== Homo sapiens Membrane-associated phosphatidylinositol transfer protein 3 (PITPNM3) ==

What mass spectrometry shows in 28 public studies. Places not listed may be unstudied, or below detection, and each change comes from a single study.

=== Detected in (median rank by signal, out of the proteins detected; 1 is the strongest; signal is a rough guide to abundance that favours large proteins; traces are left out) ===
spleen — rank 1000 of 3200 (1 study)
perirhinal cortex — rank 1900 of 4900 (1 study)
prefrontal cortex — rank 2600 of 8500 (1 study)
entorhinal cortex — rank 1900 of 4800 (1 study)
white matter — rank 2800 of 6900 (1 study)
premotor cortex — rank 2000 of 3700 (1 study)
CA1 region of hippocampus — rank 2500 of 5300 (1 study)
cerebral cortex — rank 2600 of 5500 (3 studies, 2500 to 3700)
temporal cortex — rank 2500 of 4800 (2 studies)
Purkinje cells — rank 2300 of 3400 (1 study)
hippocampus — rank 2800 of 4700 (2 studies, 2700 to 2800)
cortical organoids — rank 3600 of 6100 (1 study)
N/TERT-1 keratinocytes — rank 4600 of 6900 (1 study)
ARPE-19 cells — rank 5300 of 8300 (1 study)
HEK293 cells — rank 7600 of 11000 (1 study)

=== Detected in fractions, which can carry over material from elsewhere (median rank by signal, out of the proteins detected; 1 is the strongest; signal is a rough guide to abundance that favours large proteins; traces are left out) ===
angular gyrus, sarkosyl-insoluble fraction — rank 490 of 7500 (1 study)
brain white matter, myelin — rank 1300 of 4600 (1 study)

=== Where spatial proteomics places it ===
endoplasmic reticulum (UniProt gives endomembrane system) — iNeurons

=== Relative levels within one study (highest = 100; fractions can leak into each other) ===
pleura cancer cell lines 100, upper aerodigestive tract cancer cell lines 14, breast cancer cell lines 11, thyroid cancer cells 8, down to bone cancer cell lines 3
HCC1937 cells 100, HCC1954 cells 81, SK-BR-3 cells 77, HCC70 cells 75, down to LCC2 cells 41
MDA-MB-157 cells 100, HCC1419 cells 70, HCC1143 cells 65, SUM149PT cells 58, down to T47D cells 36

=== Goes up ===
10-week cortical organoids differentiated from human induced pluripotent stem cells vs human induced pluripotent stem cells (UCLiOO017-A-1 line); cortical organoids (IDMA medium) vs undifferentiated iPSCs: quantified only in IDMA organoid (n=3)
10-week cortical organoids differentiated from human induced pluripotent stem cells vs human induced pluripotent stem cells (UCLiOO017-A-1 line); cortical organoids (BrainPhys medium) vs undifferentiated iPSCs: quantified only in BrainPhys organoid (n=3)
human MDA-MB-231 breast cancer cells; palbociclib (7 days) vs DMSO, in serum-containing medium: 1.9x (n=2)
human MDA-MB-231 breast cancer cells; palbociclib (7 days) vs DMSO, serum-free medium for the last 24 h: 1.5x (n=3)

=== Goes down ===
primary normal human bronchial epithelial cells (NHBE) grown in culture; DZNep vs vehicle, SARS-CoV infected: 1.7x (n=6)
early-stage non-small cell lung cancer tumours; large cell carcinoma vs adenocarcinoma: 1.3x (n=22)
early-stage non-small cell lung cancer tumours; large cell neuroendocrine carcinoma vs adenocarcinoma: 1.6x (n=10)
human UM-Chor1 chordoma cells expressing Cas9; TBXT-inhibiting DARPin D4 vs control DARPin E3_5, both with non-targeting sgRNA: 4.2x (n=3)
human UM-Chor1 chordoma cells expressing Cas9; TBXT-inhibiting DARPin D4 vs control DARPin E3_5, both with IGFBP3 knockout: 4x (n=3)

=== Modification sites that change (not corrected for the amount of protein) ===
S109 phosphorylation (Q9BZ71): human BT-474 cells; 10% serum (10 min) vs untreated: 2.4x lower (n=4)
S907 phosphorylation (Q9BZ71): human HaCaT cells; 10% serum (10 min) vs untreated: 2.2x higher (n=4)
S907 phosphorylation (Q9BZ71): human MCF7 breast cancer cells; tamoxifen-resistant (TAMR) vs parental, both serum-starved and unstimulated: 8.1x higher (n=3)
S907 phosphorylation (Q9BZ71): human RPE1 epithelial cells; DYRK1B-SFB overexpression (doxycycline, 36 h) vs DYRK1B control line: 1.6x higher (n=2)
S928 phosphorylation (Q9BZ71): human BT-474 cells; 10% serum (10 min) vs untreated: 1.5x lower (n=4)
S946 phosphorylation (Q9BZ71): human HaCaT cells; 10% serum (10 min) vs untreated: 3.7x higher (n=4)